# GLYMA_08G200200, Acid phosphatase, Glycine max [A0A368UIN5]

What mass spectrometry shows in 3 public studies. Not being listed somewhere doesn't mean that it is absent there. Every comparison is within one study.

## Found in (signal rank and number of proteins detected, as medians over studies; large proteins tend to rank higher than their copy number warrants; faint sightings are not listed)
leaf — rank 200 of 1800 (3 studies, 160 to 260)
leaf (Glycine max with Tetranychus urticae) — rank 240 of 840 (1 study)

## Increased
first trifoliate leaves of soybean (Williams 82) seedlings grown hydroponically; low phosphate vs high phosphate: 3.4× (n=3)
leaves of soybean plants (Glycine max); Tetranychus urticae infestation (21 days) vs not infested: 2× (n=3)